**POFUT2 Uncharacterized protein in Bos taurus**

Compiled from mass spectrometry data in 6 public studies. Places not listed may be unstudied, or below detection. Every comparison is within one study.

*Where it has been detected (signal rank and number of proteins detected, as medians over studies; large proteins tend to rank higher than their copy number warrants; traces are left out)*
- granulosa cells [no. 1300 of 4100 (1 study)]
- anterior pituitary [no. 1500 of 3800 (1 study)]
- testis [no. 1600 of 4400 (1 study)]
- cumulus cells [no. 1200 of 2100 (1 study)]
- myoblasts [no. 2500 of 4800 (1 study)]
- kidney [no. 3500 of 5200 (1 study)]